orf19.9501 – Glucose-6-phosphate 1-epimerase in Candida albicans [Q5A1Q0]

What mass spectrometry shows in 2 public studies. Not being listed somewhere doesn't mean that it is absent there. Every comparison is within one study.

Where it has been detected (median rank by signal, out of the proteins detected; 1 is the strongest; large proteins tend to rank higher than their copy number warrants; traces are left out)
* cultured cells: rank 350 of 3300 (1 study)
* bone marrow-derived macrophages (Mus musculus with Candida albicans): rank 1800 of 9300 (1 study)

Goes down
* Spider medium vs YNB minimal medium — Candida albicans SC5314 cells — 1.7× (n=4)